Title: Toxoplasma gondii TGGT1_272660 (Inhibitor of cysteine protease 2) [A0A125YVP4]

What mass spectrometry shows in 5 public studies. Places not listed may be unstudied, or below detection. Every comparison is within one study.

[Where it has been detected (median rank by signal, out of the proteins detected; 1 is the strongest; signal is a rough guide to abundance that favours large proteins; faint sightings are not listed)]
  tachyzoites [#660 of 4400 (3 studies, 610 to 670)]
  cultured cells [#700 of 2600 (1 study)]

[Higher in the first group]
  Toxoplasma gondii infection vs uninfected [cultured human cells]: quantified only in infected (n=6)